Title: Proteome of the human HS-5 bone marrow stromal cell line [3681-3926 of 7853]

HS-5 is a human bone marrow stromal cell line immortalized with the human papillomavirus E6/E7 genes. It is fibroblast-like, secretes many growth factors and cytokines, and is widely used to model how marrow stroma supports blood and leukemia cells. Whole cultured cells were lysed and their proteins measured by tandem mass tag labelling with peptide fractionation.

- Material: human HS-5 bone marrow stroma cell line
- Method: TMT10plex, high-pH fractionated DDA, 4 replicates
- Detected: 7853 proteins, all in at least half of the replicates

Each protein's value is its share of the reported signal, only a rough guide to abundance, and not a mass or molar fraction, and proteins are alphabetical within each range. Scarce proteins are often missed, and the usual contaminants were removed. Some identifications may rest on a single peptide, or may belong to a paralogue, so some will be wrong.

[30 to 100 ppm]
- AASDHPPT
- ABCB6
- ACAD11
- ACTR6
- ADAM17
- ADO
- AGO1
- ALDH1A3
- ALG2
- AMOTL2
- AP4E1
- ARF6
- ARID4B
- ARL1
- ARMC1
- ARMC8
- ASCC2
- ATF7IP
- BCAR3
- BCHE
- BNIP1
- BRCC3
- BRD8
- BSDC1
- C17ORF62
- CAMK1
- CAMK4
- CASP6
- CASP7
- CBLB
- CBWD2
- CCDC91
- CGAS
- CHMP6
- CLEC16A
- CNRIP1
- COL5A2
- COL8A1
- COMMD6
- COMMD9
- COX14
- COX7C
- CRIM1
- CRKL
- CSGALNACT2
- CSTF2
- CSTF2T
- CUL7
- DAGLB
- DDX28
- DDX39A
- DGLUCY
- DHX34
- DLGAP4
- DMD
- DNAJC6
- DOK1
- DSE
- DTNBP1
- DUSP23
- EMC10
- ENOPH1
- EPB41
- ERCC3
- ERCC4
- ERI1
- ERI3
- EXOSC3
- EXTL3
- FAHD2A
- FAM107B
- FAM111A
- FAM120C
- FAR1
- FBN2
- FBXL18
- FBXW11
- FCHSD2
- FDFT1
- FKBP11
- FLCN
- FN3KRP
- FUCA1
- FYTTD1
- GABARAPL2
- GALM
- GAS6
- GATAD2B
- GATB
- GGA1
- GLE1
- GMFB
- GNAS
- GNPDA2
- GOLT1B
- GSK3B
- GTF2F1
- GTF2H3
- GTF3C2
- HCCS
- HIF1AN
- HINT2
- HPCAL1
- HS2ST1
- HSPA2
- IGSF8
- INTS4
- IRF2BP1
- IRGQ
- KDELR1
- KDM3A
- LMAN2L
- LRCH3
- LSM6
- LYPLAL1
- MB21D2
- MBD2
- MCRIP1
- MFF
- MGAT2
- MINDY3
- MIOS
- MKRN2
- MMGT1
- MMP3
- MOCS2
- MPG
- MPHOSPH6
- MROH1
- MRPL11
- MRPL19
- MRPL20
- MRPL46
- MRPL58
- MRPS28
- MRPS30
- MT1E
- MTO1
- NADSYN1
- NDRG3
- NDUFAF4
- NDUFAF7
- NDUFB7
- NEFM
- NFKBIB
- NHP2
- NLE1
- NOC4L
- NOL9
- NOP16
- NTAN1
- NUDCD2
- ORC2
- ORC5
- PACSIN3
- PCIF1
- PDZD8
- PEX14
- PIGS
- PIR
- PLEKHA5
- PLPBP
- POLR3C
- POMGNT1
- PPHLN1
- PPP2R3A
- PPP2R5C
- PRPSAP1
- PTPN9
- PTPRM
- RAB24
- RAB4A
- RAB5B
- RABEPK
- RBM7
- RBM8A
- RHOC
- RHOT2
- RIOK2
- RMND1
- RND3
- RNGTT
- RPE
- RPL36AL
- RTFDC1
- SARM1
- SCAF1
- SCD5
- SDE2
- SEMA3C
- SEMG2
- SESTD1
- SETDB1
- SF3B5
- SGPP1
- SLC25A32
- SLC35A4
- SLIT2
- SLX9
- SMAP2
- SMARCB1
- SPC25
- SPCS3
- SPDL1
- SRC
- SSR1
- STIM2
- STK11IP
- STMN2
- STRBP
- STX3
- SUMF2
- SYF2
- TANGO6
- TAPBP
- TERF2IP
- TJAP1
- TMEM14C
- TMEM181
- TMEM33
- TMEM70
- TNS1
- TNS2
- TOE1
- TONSL
- TOR1B
- TP53BP2
- TRAF3IP2
- TRAM1
- TRAPPC5
- TTC39C
- UCK2
- UEVLD
- UFM1
- VMA21
- VPS36
- WASHC2C
- WDR55
- XYLB
- YIF1A
- ZEB2
- ZFP64
- ZMYM3
- ZNF185
- ZNF318
- ZNHIT6